**AP3S1 (Clat_adaptor_s domain-containing protein), Gallus gallus [A0A8V0XVU4]**

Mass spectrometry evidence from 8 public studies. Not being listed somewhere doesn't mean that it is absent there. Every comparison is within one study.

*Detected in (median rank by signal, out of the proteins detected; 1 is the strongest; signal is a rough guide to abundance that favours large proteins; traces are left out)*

- brain — #880 of 6300 (1 study)
- embryonic fibroblasts — #1400 of 2300 (1 study)
- DT40 cells — #2300 of 5100 (2 studies, 1900 to 2700)
- liver — #2800 of 5300 (1 study)
- midbrain — #3000 of 5800 (1 study)
- bursa of Fabricius (Gallus gallus with Reticuloendotheliosis virus) — #3300 of 5600 (1 study)

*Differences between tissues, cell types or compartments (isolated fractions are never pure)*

- migrasomes (collagen) vs cell body [Gallus gallus embryo cells]: 1.3× lower (n=3)
- migrasomes (trypsin) vs cell body [Gallus gallus embryo cells]: 1.6× lower (n=2)